== TVP23, Golgi apparatus membrane protein TVP23 in Saccharomyces cerevisiae ==

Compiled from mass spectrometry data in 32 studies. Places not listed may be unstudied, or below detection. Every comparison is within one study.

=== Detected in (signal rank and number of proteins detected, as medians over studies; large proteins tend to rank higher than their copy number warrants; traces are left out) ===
cultured cells — #2000 of 3800 (25 studies, middle half 1600 to 2500)

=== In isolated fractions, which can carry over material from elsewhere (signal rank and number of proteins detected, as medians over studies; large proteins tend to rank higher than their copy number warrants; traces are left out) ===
cultured cells, 24,000 g pellet — #770 of 3400 (1 study)
cultured cells, 12,000 g pellet — #920 of 3600 (1 study)

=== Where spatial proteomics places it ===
Golgi apparatus — yeast cells
golgi apparatus — yeast cells

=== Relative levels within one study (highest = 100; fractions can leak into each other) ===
fractions of cultured cells: carbonate-washed membranes 100, crude membranes 56, ER membranes, Rtn1 immunoisolation 49, whole 15
fractions of cultured cells: 24,000 g pellet 100, 12,000 g pellet 81, 78,000 g pellet 41, 6,000 g pellet 30, down to 1,000 g pellet 16

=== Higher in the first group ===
tunicamycin (4 h) vs untreated, in wild-type Saccharomyces cerevisiae cells grown in SCD medium: 1.6x (n=4)
tunicamycin (4 h) vs untreated, in rpn4 deletion cells, in wild-type Saccharomyces cerevisiae cells grown in SCD medium: 1.7x (n=4)
vps1 deletion vs wild type, in vacuoles isolated from Saccharomyces cerevisiae cells: 3.5x (n=3)

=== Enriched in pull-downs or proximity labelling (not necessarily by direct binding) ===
ALFA-tagged Lcb1 lacking transmembrane helix 1 pull-down vs untagged control pull-down, in anti-ALFA pull-downs from Saccharomyces cerevisiae cells: 5.4x (n=3)